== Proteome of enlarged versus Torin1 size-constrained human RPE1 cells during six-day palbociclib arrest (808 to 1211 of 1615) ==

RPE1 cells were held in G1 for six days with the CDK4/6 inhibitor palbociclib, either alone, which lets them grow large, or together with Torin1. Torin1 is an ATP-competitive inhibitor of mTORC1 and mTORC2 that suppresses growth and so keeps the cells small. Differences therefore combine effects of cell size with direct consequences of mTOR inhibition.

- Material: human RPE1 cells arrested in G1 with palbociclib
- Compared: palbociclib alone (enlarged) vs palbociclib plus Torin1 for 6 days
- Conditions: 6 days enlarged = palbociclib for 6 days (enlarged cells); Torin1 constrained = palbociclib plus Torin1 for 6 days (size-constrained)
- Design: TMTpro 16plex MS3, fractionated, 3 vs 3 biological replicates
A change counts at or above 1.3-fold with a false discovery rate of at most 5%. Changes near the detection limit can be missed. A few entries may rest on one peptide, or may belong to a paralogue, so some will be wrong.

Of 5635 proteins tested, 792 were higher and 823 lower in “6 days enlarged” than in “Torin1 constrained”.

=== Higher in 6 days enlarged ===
gene name	name	fold	consistent replicates
PSMD5	26S proteasome non-ATPase regulatory subunit 5	1.5-fold	3/3
IDH1	Isocitrate dehydrogenase [NADP] cytoplasmic	1.5-fold	3/3
RAET1L	UL16-binding protein 6	1.5-fold	3/3
DYSF	Dysferlin	1.5-fold	3/3
SLC35E1	Solute carrier family 35 member E1	1.5-fold	3/3
TMCO1	Calcium load-activated calcium channel	1.5-fold	3/3
KIDINS220	Kinase D-interacting substrate of 220 kDa	1.5-fold	3/3
TMED8	Protein TMED8	1.5-fold	3/3
BID	BH3-interacting domain death agonist	1.5-fold	3/3
MYO18A	Unconventional myosin-XVIIIa	1.5-fold	3/3
PRDX6	Peroxiredoxin-6	1.5-fold	3/3
GOSR1	Golgi SNAP receptor complex member 1	1.5-fold	3/3
TAOK2	Serine/threonine-protein kinase TAO2	1.5-fold	3/3
P4HA2	Prolyl 4-hydroxylase subunit alpha-2	1.5-fold	3/3
PARP9	Protein mono-ADP-ribosyltransferase PARP9	1.5-fold	3/3
SAR1B	Small COPII coat GTPase SAR1B	1.5-fold	3/3
GAS2L1	GAS2-like protein 1	1.5-fold	3/3
SIL1	Nucleotide exchange factor SIL1	1.5-fold	3/3
FHL1	Four and a half LIM domains protein 1	1.5-fold	3/3
NEK7	Serine/threonine-protein kinase Nek7	1.5-fold	3/3
PLAT	Tissue-type plasminogen activator	1.5-fold	3/3
DNMT1	DNA (cytosine-5)-methyltransferase 1	1.5-fold	3/3
ALKBH6	Probable RNA/DNA demethylase ALKBH6	1.5-fold	3/3
DPM3	Dolichol-phosphate mannosyltransferase subunit 3	1.5-fold	3/3
CPNE3	Copine-3	1.5-fold	3/3
AK4	Adenylate kinase 4, mitochondrial	1.5-fold	3/3
SEC61G	Protein transport protein Sec61 subunit gamma	1.5-fold	3/3
ACLY	ATP-citrate synthase	1.5-fold	3/3
GSTM2	Glutathione S-transferase Mu 2	1.5-fold	3/3
NT5DC2	5'-nucleotidase domain-containing protein 2	1.5-fold	3/3
HSPB1	Heat shock protein beta-1	1.5-fold	3/3
EHD1	EH domain-containing protein 1	1.5-fold	3/3
TACC1	Transforming acidic coiled-coil-containing protein 1	1.5-fold	3/3
PKM	Pyruvate kinase PKM	1.5-fold	3/3
NT5C2	Cytosolic purine 5'-nucleotidase	1.5-fold	3/3
FKBP1A	Peptidyl-prolyl cis-trans isomerase FKBP1A	1.5-fold	3/3
LOXL2	Lysyl oxidase homolog 2	1.5-fold	3/3
NTAN1	Protein N-terminal asparagine amidohydrolase	1.5-fold	3/3
HDAC7	Histone deacetylase 7	1.5-fold	3/3
ARHGEF18	Rho guanine nucleotide exchange factor 18	1.5-fold	3/3
HM13	Signal peptide peptidase	1.5-fold	3/3
ECD	Protein ecdysoneless homolog	1.5-fold	3/3
RER1	Protein RER1	1.5-fold	3/3
GPT	Alanine aminotransferase 1	1.5-fold	3/3
PLOD1	Procollagen-lysine,2-oxoglutarate 5-dioxygenase 1	1.5-fold	3/3
SEC31A	Protein transport protein Sec31A	1.5-fold	3/3
NMI	N-myc-interactor	1.5-fold	3/3
PI4K2A	Phosphatidylinositol 4-kinase type 2-alpha	1.5-fold	3/3
GDE1	Glycerophosphodiester phosphodiesterase 1	1.5-fold	3/3
LYPLA2	Acyl-protein thioesterase 2	1.5-fold	3/3
ANXA3	Annexin A3	1.5-fold	3/3
DYNC1H1	Cytoplasmic dynein 1 heavy chain 1	1.5-fold	3/3
CARHSP1	Calcium-regulated heat-stable protein 1	1.5-fold	3/3
CCDC25	Coiled-coil domain-containing protein 25	1.5-fold	3/3
TFEB	Transcription factor EB	1.5-fold	3/3
UFD1	Ubiquitin recognition factor in ER-associated degradation protein 1	1.5-fold	3/3
CLPTM1	Putative lipid scramblase CLPTM1	1.5-fold	3/3
CORO7	Coronin-7	1.5-fold	3/3
TST	Thiosulfate sulfurtransferase	1.5-fold	3/3
SDF2L1	Stromal cell-derived factor 2-like protein 1	1.4-fold	3/3
GPR108	Protein GPR108	1.4-fold	3/3
PHACTR2	Phosphatase and actin regulator 2	1.4-fold	3/3
ERP29	Endoplasmic reticulum resident protein 29	1.4-fold	3/3
TEX2	Testis-expressed protein 2	1.4-fold	3/3
FAM120B	Constitutive coactivator of peroxisome proliferator-activated receptor gamma	1.4-fold	3/3
TOM1L2	TOM1-like protein 2	1.4-fold	3/3
AGFG2	Arf-GAP domain and FG repeat-containing protein 2	1.4-fold	3/3
TMEM33	Transmembrane protein 33	1.4-fold	3/3
GCN1	Stalled ribosome sensor GCN1	1.4-fold	3/3
GIPC2	PDZ domain-containing protein GIPC2	1.4-fold	3/3
PLIN3	Perilipin-3	1.4-fold	3/3
ALDH9A1	4-trimethylaminobutyraldehyde dehydrogenase	1.4-fold	3/3
NUDT9	ADP-ribose pyrophosphatase, mitochondrial	1.4-fold	3/3
CD109	CD109 antigen	1.4-fold	3/3
ARLN	Sarcoplasmic/endoplasmic reticulum calcium ATPase regulator ARLN	1.4-fold	3/3
PMM2	Phosphomannomutase 2	1.4-fold	3/3
KRT8	Keratin, type II cytoskeletal 8	1.4-fold	3/3
YPEL5	Protein yippee-like 5	1.4-fold	3/3
ARHGEF5	Rho guanine nucleotide exchange factor 5	1.4-fold	3/3
NPEPPS	Puromycin-sensitive aminopeptidase	1.4-fold	3/3
C1GALT1C1	C1GALT1-specific chaperone 1	1.4-fold	3/3
HSD17B7	3-keto-steroid reductase/17-beta-hydroxysteroid dehydrogenase 7	1.4-fold	3/3
RBMS2	RNA-binding motif, single-stranded-interacting protein 2	1.4-fold	3/3
SPDL1	Protein Spindly	1.4-fold	3/3
EPS15L1	Epidermal growth factor receptor substrate 15-like 1	1.4-fold	3/3
DUSP23	Dual specificity protein phosphatase 23	1.4-fold	3/3
NME2	Nucleoside diphosphate kinase B	1.4-fold	3/3
PSME1	Proteasome activator complex subunit 1	1.4-fold	3/3
EVI5L	EVI5-like protein	1.4-fold	3/3
AP1G2	AP-1 complex subunit gamma-like 2	1.4-fold	3/3
NXN	Nucleoredoxin	1.4-fold	3/3
UBA7	Ubiquitin-like modifier-activating enzyme 7	1.4-fold	3/3
SACM1L	Phosphatidylinositol-3-phosphatase SAC1	1.4-fold	3/3
GLUL	Glutamine synthetase	1.4-fold	3/3
PAPSS1	Bifunctional 3'-phosphoadenosine 5'-phosphosulfate synthase 1	1.4-fold	3/3
ORMDL3	ORM1-like protein 3	1.4-fold	3/3
ZFP36L2	mRNA decay activator protein ZFP36L2	1.4-fold	3/3
RAP1GDS1	Rap1 GTPase-GDP dissociation stimulator 1	1.4-fold	3/3
KIFAP3	Kinesin-associated protein 3	1.4-fold	3/3
PDXDC1	Pyridoxal-dependent decarboxylase domain-containing protein 1	1.4-fold	3/3
OPTN	Optineurin	1.4-fold	3/3
SLC38A10	Solute carrier family 38 member 10	1.4-fold	3/3
AP2A1	AP-2 complex subunit alpha-1	1.4-fold	3/3
GPAA1	GPI-anchor transamidase component GPAA1	1.4-fold	3/3
FBXL19	F-box/LRR-repeat protein 19	1.4-fold	3/3
MAN1B1	Endoplasmic reticulum mannosyl-oligosaccharide 1,2-alpha-mannosidase	1.4-fold	3/3
DYNLT1	Dynein light chain Tctex-type 1	1.4-fold	3/3
NKIRAS1	NF-kappa-B inhibitor-interacting Ras-like protein 1	1.4-fold	3/3
TMX1	Thioredoxin-related transmembrane protein 1	1.4-fold	3/3
FKBP11	Peptidyl-prolyl cis-trans isomerase FKBP11	1.4-fold	3/3
NUDT1	Oxidized purine nucleoside triphosphate hydrolase	1.4-fold	3/3
SEC24C	Protein transport protein Sec24C	1.4-fold	3/3
FBXO21	F-box only protein 21	1.4-fold	3/3
TXNDC12	Thioredoxin domain-containing protein 12	1.4-fold	3/3
GMPPA	Mannose-1-phosphate guanylyltransferase regulatory subunit alpha	1.4-fold	3/3
QSOX1	Sulfhydryl oxidase 1	1.4-fold	3/3
NXF1	Nuclear RNA export factor 1	1.4-fold	3/3
TEP1	Telomerase protein component 1	1.4-fold	3/3
ACAA1	3-ketoacyl-CoA thiolase, peroxisomal	1.4-fold	3/3
DHRSX	Polyprenol dehydrogenase	1.4-fold	3/3
HARS1	Histidine--tRNA ligase, cytoplasmic	1.4-fold	3/3
CERCAM	Inactive glycosyltransferase 25 family member 3	1.4-fold	3/3
IFI35	Interferon-induced 35 kDa protein	1.4-fold	3/3
BCAT1	Branched-chain-amino-acid aminotransferase, cytosolic	1.4-fold	3/3
UACA	Uveal autoantigen with coiled-coil domains and ankyrin repeats	1.4-fold	3/3
ZWILCH	Protein zwilch homolog	1.4-fold	3/3
HLA-A	HLA class I histocompatibility antigen, A alpha chain	1.4-fold	3/3
QARS1	Glutamine--tRNA ligase	1.4-fold	3/3
SQLE	Squalene monooxygenase	1.4-fold	3/3
ARPC5L	Actin-related protein 2/3 complex subunit 5-like protein	1.4-fold	3/3
MAP2K2	Dual specificity mitogen-activated protein kinase kinase 2	1.4-fold	3/3
REEP3	Receptor expression-enhancing protein 3	1.4-fold	3/3
GYS1	Glycogen [starch] synthase, muscle	1.4-fold	3/3
WDR11	WD repeat-containing protein 11	1.4-fold	3/3
YKT6	Synaptobrevin homolog YKT6	1.4-fold	3/3
DYNC1I2	Cytoplasmic dynein 1 intermediate chain 2	1.4-fold	3/3
MSRA	Mitochondrial peptide methionine sulfoxide reductase	1.4-fold	3/3
DEGS1	Sphingolipid delta(4)-desaturase DES1	1.4-fold	3/3
JAGN1	Protein jagunal homolog 1	1.4-fold	3/3
SUCO	SUN domain-containing ossification factor	1.4-fold	3/3
ENDOD1	Endonuclease domain-containing 1 protein	1.4-fold	3/3
MPDZ	Multiple PDZ domain protein	1.4-fold	3/3
SDCBP	Syntenin-1	1.4-fold	3/3
EPB41L1	Band 4.1-like protein 1	1.4-fold	3/3
MEMO1	Protein MEMO1	1.4-fold	3/3
GARS1	Glycine--tRNA ligase	1.4-fold	3/3
NAPA	Alpha-soluble NSF attachment protein	1.4-fold	3/3
PTBP3	Polypyrimidine tract-binding protein 3	1.4-fold	3/3
PSMB9	Proteasome subunit beta type-9	1.4-fold	3/3
SNX7	Sorting nexin-7	1.4-fold	3/3
BPGM	Bisphosphoglycerate mutase	1.4-fold	3/3
COBLL1	Cordon-bleu protein-like 1	1.4-fold	3/3
BIRC2	Baculoviral IAP repeat-containing protein 2	1.4-fold	3/3
RB1	Retinoblastoma-associated protein	1.4-fold	3/3
UBE2V1	Ubiquitin-conjugating enzyme E2 variant 1	1.4-fold	3/3
PGD	6-phosphogluconate dehydrogenase, decarboxylating	1.4-fold	3/3
CALR	Calreticulin	1.4-fold	3/3
CIAPIN1	Anamorsin	1.4-fold	3/3
EXOG	Nuclease EXOG, mitochondrial	1.4-fold	3/3
ADK	Adenosine kinase	1.4-fold	3/3
PIP4K2C	Phosphatidylinositol 5-phosphate 4-kinase type-2 gamma	1.4-fold	3/3
AAK1	AP2-associated protein kinase 1	1.4-fold	3/3
UHRF1	E3 ubiquitin-protein ligase UHRF1	1.4-fold	3/3
ADAM17	Disintegrin and metalloproteinase domain-containing protein 17	1.4-fold	3/3
ATP6V1A	V-type proton ATPase catalytic subunit A	1.4-fold	3/3
NFU1	NFU1 iron-sulfur cluster scaffold homolog, mitochondrial	1.4-fold	3/3
DCTN5	Dynactin subunit 5	1.4-fold	3/3
DPM1	Dolichol-phosphate mannosyltransferase subunit 1	1.4-fold	3/3
MYO1B	Unconventional myosin-Ib	1.4-fold	3/3
ERO1A	ERO1-like protein alpha	1.4-fold	3/3
EEF1G	Elongation factor 1-gamma	1.4-fold	3/3
PFN2	Profilin-2	1.4-fold	3/3
VEZT	Vezatin	1.4-fold	3/3
QPCTL	Glutaminyl-peptide cyclotransferase-like protein	1.4-fold	3/3
CAMK2G	Calcium/calmodulin-dependent protein kinase type II subunit gamma	1.4-fold	3/3
ANKRD52	Serine/threonine-protein phosphatase 6 regulatory ankyrin repeat subunit C	1.4-fold	3/3
STARD7	StAR-related lipid transfer protein 7, mitochondrial	1.4-fold	3/3
COLGALT1	Procollagen galactosyltransferase 1	1.4-fold	3/3
ACTR1A	Alpha-centractin	1.4-fold	3/3
AP1M1	AP-1 complex subunit mu-1	1.4-fold	3/3
AP2S1	AP-2 complex subunit sigma	1.4-fold	3/3
DCTN1	Dynactin subunit 1	1.4-fold	3/3
LGALS8	Galectin-8	1.4-fold	3/3
DTX3L	E3 ubiquitin-protein ligase DTX3L	1.4-fold	3/3
COASY	Bifunctional coenzyme A synthase	1.4-fold	3/3
SNX24	Sorting nexin-24	1.4-fold	3/3
ATP6V1B2	V-type proton ATPase subunit B, brain isoform	1.4-fold	3/3
HEXIM1	Protein HEXIM1	1.4-fold	3/3
SLC39A13	Zinc transporter ZIP13	1.4-fold	3/3
ZW10	Centromere/kinetochore protein zw10 homolog	1.4-fold	3/3
TRIM22	E3 ubiquitin-protein ligase TRIM22	1.4-fold	3/3
SRPRB	Signal recognition particle receptor subunit beta	1.4-fold	3/3
EEF1D	Elongation factor 1-delta	1.4-fold	3/3
AP1G1	AP-1 complex subunit gamma-1	1.4-fold	3/3
STBD1	Starch-binding domain-containing protein 1	1.4-fold	3/3
PALM2AKAP2	PALM2-AKAP2 fusion protein	1.4-fold	3/3
PIEZO1	Piezo-type mechanosensitive ion channel component 1	1.4-fold	3/3
PITHD1	PITH domain-containing protein 1	1.4-fold	3/3
EPHX1	Epoxide hydrolase 1	1.4-fold	3/3
Q6ZSR9	Uncharacterized protein FLJ45252	1.4-fold	3/3
PGK1	Phosphoglycerate kinase 1	1.4-fold	3/3
DPYSL2	Dihydropyrimidinase-related protein 2	1.4-fold	3/3

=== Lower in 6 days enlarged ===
gene	name	fold	consistent replicates
ZCCHC8	Zinc finger CCHC domain-containing protein 8	1.4-fold	3/3
ITGB6	Integrin beta-6	1.4-fold	3/3
RRP7BP	Putative ribosomal RNA-processing protein 7 homolog B	1.4-fold	3/3
MRRF	Ribosome-recycling factor, mitochondrial	1.4-fold	3/3
PCM1	Pericentriolar material 1 protein	1.4-fold	3/3
CCAR2	Cell cycle and apoptosis regulator protein 2	1.4-fold	3/3
TRMT11	tRNA (guanine(10)-N(2))-methyltransferase TRMT11	1.4-fold	3/3
GTPBP6	Putative GTP-binding protein 6	1.4-fold	3/3
UTP6	U3 small nucleolar RNA-associated protein 6 homolog	1.4-fold	3/3
CHAMP1	Chromosome alignment-maintaining phosphoprotein 1	1.4-fold	3/3
NACC1	Nucleus accumbens-associated protein 1	1.4-fold	3/3
FAM133B	Protein FAM133B	1.4-fold	3/3
GTF2A1	Transcription initiation factor IIA subunit 1	1.4-fold	3/3
BRIX1	Ribosome biogenesis protein BRX1 homolog	1.4-fold	3/3
ECH1	Delta(3,5)-Delta(2,4)-dienoyl-CoA isomerase, mitochondrial	1.4-fold	3/3
CPNE7	Copine-7	1.4-fold	3/3
PTMS	Parathymosin	1.4-fold	3/3
PDLIM7	PDZ and LIM domain protein 7	1.4-fold	3/3
DLAT	Dihydrolipoyllysine-residue acetyltransferase component of pyruvate dehydrogenase complex, mitochondrial	1.4-fold	3/3
PACC1	Proton-activated chloride channel	1.4-fold	3/3
WDR3	WD repeat-containing protein 3	1.4-fold	3/3
C12orf57	Protein C10	1.4-fold	3/3
POLG2	DNA polymerase subunit gamma-2	1.4-fold	3/3
MAGOH	Protein mago nashi homolog	1.4-fold	3/3
MANEAL	Glycoprotein endo-alpha-1,2-mannosidase-like protein	1.4-fold	3/3
MIPEP	Mitochondrial intermediate peptidase	1.4-fold	3/3
DDX54	ATP-dependent RNA helicase DDX54	1.4-fold	3/3
DCAF16	DDB1- and CUL4-associated factor 16	1.4-fold	3/3
HMG20A	High mobility group protein 20A	1.4-fold	3/3
YEATS4	YEATS domain-containing protein 4	1.4-fold	3/3
GATD3	Glutamine amidotransferase-like class 1 domain-containing protein 3, mitochondrial	1.4-fold	3/3
TOP3B	DNA topoisomerase 3-beta-1	1.4-fold	3/3
MRPS24	Small ribosomal subunit protein uS3m	1.4-fold	3/3
INTS4	Integrator complex subunit 4	1.4-fold	3/3
RBM22	Pre-mRNA-splicing factor RBM22	1.4-fold	3/3
NSMCE3	Non-structural maintenance of chromosomes element 3 homolog	1.4-fold	3/3
HNRNPR	Heterogeneous nuclear ribonucleoprotein R	1.4-fold	3/3
NOLC1	Nucleolar and coiled-body phosphoprotein 1	1.4-fold	3/3
IMP4	U3 small nucleolar ribonucleoprotein protein IMP4	1.4-fold	3/3
ASAP1	Arf-GAP with SH3 domain, ANK repeat and PH domain-containing protein 1	1.4-fold	3/3
SRI	Sorcin	1.4-fold	3/3
RCL1	RNA 3'-terminal phosphate cyclase-like protein	1.4-fold	3/3
CBX3	Chromobox protein homolog 3	1.4-fold	3/3
DPYSL3	Dihydropyrimidinase-related protein 3	1.4-fold	3/3
CRYZ	Quinone oxidoreductase	1.4-fold	3/3
CDH2	Cadherin-2	1.4-fold	3/3
PPIL1	Peptidyl-prolyl cis-trans isomerase-like 1	1.4-fold	3/3
CDC42EP2	Cdc42 effector protein 2	1.4-fold	3/3
PDS5B	Sister chromatid cohesion protein PDS5 homolog B	1.4-fold	3/3
PDCD4	Programmed cell death protein 4	1.4-fold	3/3
SIPA1L3	Signal-induced proliferation-associated 1-like protein 3	1.4-fold	3/3
SLC17A5	Sialin	1.4-fold	3/3
RSRC2	Arginine/serine-rich coiled-coil protein 2	1.4-fold	3/3
CCDC51	Mitochondrial potassium channel	1.4-fold	3/3
HSF1	Heat shock factor protein 1	1.4-fold	3/3
CAV2	Caveolin-2	1.4-fold	3/3
AGO2	Protein argonaute-2	1.4-fold	3/3
CRIM1	Cysteine-rich motor neuron 1 protein	1.4-fold	3/3
AKT3	RAC-gamma serine/threonine-protein kinase	1.4-fold	3/3
COA3	Cytochrome c oxidase assembly factor 3 homolog, mitochondrial	1.4-fold	3/3
SMAD3	Mothers against decapentaplegic homolog 3	1.4-fold	3/3
ASNS	Asparagine synthetase [glutamine-hydrolyzing]	1.4-fold	3/3
TYK2	Non-receptor tyrosine-protein kinase TYK2	1.4-fold	3/3
WDR81	WD repeat-containing protein 81	1.4-fold	3/3
RASGRF2	Ras-specific guanine nucleotide-releasing factor 2	1.4-fold	3/3
SMARCD3	SWI/SNF-related matrix-associated actin-dependent regulator of chromatin subfamily D member 3	1.4-fold	3/3
POGZ	Pogo transposable element with ZNF domain	1.4-fold	3/3
MYEF2	Myelin expression factor 2	1.4-fold	3/3
FAHD1	Oxaloacetate tautomerase FAHD1, mitochondrial	1.4-fold	3/3
AQR	RNA helicase aquarius	1.4-fold	3/3
CTSF	Cathepsin F	1.4-fold	3/3
BRD9	Bromodomain-containing protein 9	1.4-fold	3/3
SURF6	Surfeit locus protein 6	1.4-fold	3/3
TRIM28	Transcription intermediary factor 1-beta	1.4-fold	3/3
SLC25A12	Electrogenic aspartate/glutamate antiporter SLC25A12, mitochondrial	1.4-fold	3/3
LIMCH1	LIM and calponin homology domains-containing protein 1	1.4-fold	3/3
ERI3	ERI1 exoribonuclease 3	1.4-fold	3/3
MRPL30	Large ribosomal subunit protein uL30m	1.4-fold	3/3
METTL14	N(6)-adenosine-methyltransferase non-catalytic subunit METTL14	1.4-fold	3/3
ITGB1	Integrin beta-1	1.4-fold	3/3
FAM98B	Protein FAM98B	1.4-fold	3/3
ZNF252P-AS1	Putative uncharacterized protein ZNF252P-AS1	1.4-fold	3/3
BANF1	Barrier-to-autointegration factor	1.4-fold	3/3
DLC1	Rho GTPase-activating protein 7	1.4-fold	3/3
PTCD3	Small ribosomal subunit protein mS39	1.4-fold	3/3
CHCHD1	Small ribosomal subunit protein mS37	1.4-fold	3/3
SSBP1	Single-stranded DNA-binding protein, mitochondrial	1.4-fold	3/3
TRA2A	Transformer-2 protein homolog alpha	1.4-fold	3/3
PWP2	Periodic tryptophan protein 2 homolog	1.4-fold	3/3
RAD21	Double-strand-break repair protein rad21 homolog	1.4-fold	3/3
EHD2	EH domain-containing protein 2	1.4-fold	3/3
TXNL4A	Thioredoxin-like protein 4A	1.4-fold	3/3
DDX31	ATP-dependent DNA helicase DDX31	1.4-fold	3/3
KIFC3	Kinesin-like protein KIFC3	1.4-fold	3/3
TAGLN	Transgelin	1.4-fold	3/3
TATDN1	Deoxyribonuclease TATDN1	1.4-fold	3/3
HMGCL	Hydroxymethylglutaryl-CoA lyase, mitochondrial	1.4-fold	3/3
FAM171A1	Protein FAM171A1	1.4-fold	3/3
BMS1	Ribosome biogenesis protein BMS1 homolog	1.4-fold	3/3
RAD23A	UV excision repair protein RAD23 homolog A	1.4-fold	3/3
WDR43	WD repeat-containing protein 43	1.4-fold	3/3
TMEM43	Transmembrane protein 43	1.4-fold	3/3
RBM19	Probable RNA-binding protein 19	1.4-fold	3/3
SARNP	SAP domain-containing ribonucleoprotein	1.4-fold	3/3
FHL3	Four and a half LIM domains protein 3	1.4-fold	3/3
SNRPC	U1 small nuclear ribonucleoprotein C	1.4-fold	3/3
ABCB6	ATP-binding cassette sub-family B member 6	1.4-fold	3/3
PTRH1	Peptidyl-tRNA hydrolase	1.4-fold	3/3
FAM167A	Protein FAM167A	1.4-fold	3/3
THTPA	Thiamine-triphosphatase	1.4-fold	3/3
PRPF6	Pre-mRNA-processing factor 6	1.4-fold	3/3
HNRNPU	Heterogeneous nuclear ribonucleoprotein U	1.4-fold	3/3
WWC3	Protein WWC3	1.4-fold	3/3
ASH2L	Set1/Ash2 histone methyltransferase complex subunit ASH2	1.4-fold	3/3
STOML2	Stomatin-like protein 2, mitochondrial	1.4-fold	3/3
DCAKD	Dephospho-CoA kinase domain-containing protein	1.4-fold	3/3
ECSIT	Evolutionarily conserved signaling intermediate in Toll pathway, mitochondrial	1.4-fold	3/3
NOPCHAP1	NOP protein chaperone 1	1.4-fold	3/3
WDR4	tRNA (guanine-N(7)-)-methyltransferase non-catalytic subunit WDR4	1.4-fold	3/3
ME3	NADP-dependent malic enzyme, mitochondrial	1.4-fold	3/3
NXT2	NTF2-related export protein 2	1.4-fold	3/3
RBMS3	RNA-binding motif, single-stranded-interacting protein 3	1.4-fold	3/3
PUS1	Pseudouridylate synthase 1 homolog	1.4-fold	3/3
UNK	RING finger protein unkempt homolog	1.4-fold	3/3
ZDHHC17	Palmitoyltransferase ZDHHC17	1.4-fold	3/3
BUD31	Protein BUD31 homolog	1.4-fold	3/3
WBP11	WW domain-binding protein 11	1.4-fold	3/3
VWA5B1	von Willebrand factor A domain-containing protein 5B1	1.4-fold	3/3
ZBBX	Zinc finger B-box domain-containing protein 1	1.4-fold	3/3
JAM3	Junctional adhesion molecule C	1.4-fold	3/3
STK17B	Serine/threonine-protein kinase 17B	1.4-fold	3/3
GALNS	N-acetylgalactosamine-6-sulfatase	1.4-fold	3/3
HNRNPA0	Heterogeneous nuclear ribonucleoprotein A0	1.4-fold	3/3
PRPF38B	Pre-mRNA-splicing factor 38B	1.4-fold	3/3
GRAMD1C	Protein Aster-C	1.4-fold	3/3
ZFR	Zinc finger RNA-binding protein	1.4-fold	3/3
SNU13	NHP2-like protein 1	1.4-fold	3/3
ATAD1	Outer mitochondrial transmembrane helix translocase	1.4-fold	3/3
SMARCC1	SWI/SNF complex subunit SMARCC1	1.4-fold	3/3
GTF3A	Transcription factor IIIA	1.4-fold	3/3
TMEM192	Transmembrane protein 192	1.4-fold	3/3
CARD19	Caspase recruitment domain-containing protein 19	1.4-fold	3/3
RBM8A	RNA-binding protein 8A	1.4-fold	3/3
GFM2	Ribosome-releasing factor 2, mitochondrial	1.4-fold	3/3
NT5C	5'(3')-deoxyribonucleotidase, cytosolic type	1.4-fold	3/3
POLR1B	DNA-directed RNA polymerase I subunit RPA2	1.4-fold	3/3
RNF40	E3 ubiquitin-protein ligase BRE1B	1.4-fold	3/3
SMARCA5	SWI/SNF-related matrix-associated actin-dependent regulator of chromatin subfamily A member 5	1.4-fold	3/3
PSAP	Prosaposin	1.4-fold	3/3
NOP14	Nucleolar protein 14	1.4-fold	3/3
TADA3	Transcriptional adapter 3	1.4-fold	3/3
PRPF31	U4/U6 small nuclear ribonucleoprotein Prp31	1.4-fold	3/3
POLG	DNA polymerase subunit gamma-1	1.4-fold	3/3
RBBP5	Retinoblastoma-binding protein 5	1.4-fold	3/3
HNRNPF	Heterogeneous nuclear ribonucleoprotein F	1.4-fold	3/3
PARN	Poly(A)-specific ribonuclease PARN	1.4-fold	3/3
AKAP8L	A-kinase anchor protein 8-like	1.4-fold	3/3
ZFYVE19	Abscission/NoCut checkpoint regulator	1.4-fold	3/3
DGLUCY	D-glutamate cyclase, mitochondrial	1.4-fold	3/3
PPHLN1	Periphilin-1	1.4-fold	3/3
KIAA1143	Uncharacterized protein KIAA1143	1.4-fold	3/3
TXNRD3	Thioredoxin reductase 3	1.4-fold	3/3
TMEM65	Transmembrane protein 65	1.4-fold	3/3
ABHD14B	Putative protein-lysine deacylase ABHD14B	1.4-fold	3/3
IK	Protein Red	1.4-fold	3/3
PDHB	Pyruvate dehydrogenase E1 component subunit beta, mitochondrial	1.4-fold	3/3
EMB	Embigin	1.4-fold	3/3
SFPQ	Splicing factor, proline- and glutamine-rich	1.4-fold	3/3
MRPS35	Small ribosomal subunit protein mS35	1.4-fold	3/3
FAM136A	Protein FAM136A	1.4-fold	3/3
DCAF7	DDB1- and CUL4-associated factor 7	1.4-fold	3/3
SCRIB	Protein scribble homolog	1.4-fold	3/3
EXOSC4	Exosome complex component RRP41	1.4-fold	3/3
RPL26L1	Ribosomal protein uL24-like	1.4-fold	3/3
RB1CC1	RB1-inducible coiled-coil protein 1	1.4-fold	3/3
NADK2	NAD kinase 2, mitochondrial	1.4-fold	3/3
EXOSC7	Exosome complex component RRP42	1.4-fold	3/3
SCARF2	Scavenger receptor class F member 2	1.4-fold	3/3
PDHA1	Pyruvate dehydrogenase E1 component subunit alpha, somatic form, mitochondrial	1.4-fold	3/3
SIAE	Sialate O-acetylesterase	1.4-fold	3/3
TUFM	Elongation factor Tu, mitochondrial	1.4-fold	3/3
GIT1	ARF GTPase-activating protein GIT1	1.4-fold	3/3
LRRC1	Leucine-rich repeat-containing protein 1	1.4-fold	3/3
WARS2	Tryptophan--tRNA ligase, mitochondrial	1.4-fold	3/3
THRAP3	Thyroid hormone receptor-associated protein 3	1.4-fold	3/3
TBC1D5	TBC1 domain family member 5	1.4-fold	3/3
MTRES1	Mitochondrial transcription rescue factor 1	1.4-fold	3/3
SMC1A	Structural maintenance of chromosomes protein 1A	1.4-fold	3/3
EXOSC8	Exosome complex component RRP43	1.4-fold	3/3
RRS1	Ribosome biogenesis regulatory protein homolog	1.4-fold	3/3
TEAD1	Transcriptional enhancer factor TEF-1	1.4-fold	3/3
ADNP	Activity-dependent neuroprotector homeobox protein	1.4-fold	3/3
TOMM20	Mitochondrial import receptor subunit TOM20 homolog	1.4-fold	3/3
CPS1	Carbamoyl-phosphate synthase [ammonia], mitochondrial	1.4-fold	3/3
NOL11	Nucleolar protein 11	1.4-fold	3/3
CD59	CD59 glycoprotein	1.4-fold	3/3
LSM8	U6 snRNA-associated Sm-like protein LSm8	1.4-fold	3/3
SCAF4	SR-related and CTD-associated factor 4	1.4-fold	3/3
KGD4	Alpha-ketoglutarate dehydrogenase component 4	1.4-fold	3/3
ZNF706	Zinc finger protein 706	1.4-fold	3/3
HCFC1	Host cell factor 1	1.4-fold	3/3
MORC3	MORC family CW-type zinc finger protein 3	1.4-fold	3/3